# A0A0D9SD63, Tr-type G domain-containing protein, Chlorocebus sabaeus

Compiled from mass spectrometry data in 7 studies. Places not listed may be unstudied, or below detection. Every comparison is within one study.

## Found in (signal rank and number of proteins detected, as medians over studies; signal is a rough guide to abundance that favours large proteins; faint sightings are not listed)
COS-7 cells: no. 590 of 7900 (1 study)
Vero E6 cells: no. 1300 of 5100 (2 studies, 870 to 1800)
Vero E6 cells (Chlorocebus sabaeus with Severe acute respiratory syndrome coronavirus 2): no. 1000 of 2900 (6 studies, 320 to 1700)